## Caenorhabditis elegans his-2, Histone H3

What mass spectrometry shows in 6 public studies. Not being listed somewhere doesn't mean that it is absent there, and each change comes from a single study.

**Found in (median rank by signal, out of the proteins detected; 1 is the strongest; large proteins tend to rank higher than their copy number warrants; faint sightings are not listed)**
whole organism  #890 of 4800 (4 studies, 20 to 2300)

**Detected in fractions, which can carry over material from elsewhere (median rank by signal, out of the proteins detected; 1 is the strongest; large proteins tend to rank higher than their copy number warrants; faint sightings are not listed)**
whole animal, insoluble fraction  #560 of 3900 (1 study)

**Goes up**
whole L1 larvae of Caenorhabditis elegans lin-52(n771) mutants | UV-B (60 mJ/cm2, 6 h) vs mock treatment | 2.6× (n=5)
insoluble protein aggregates from Caenorhabditis elegans | day 6 vs day 0, wild type | 3× (n=3)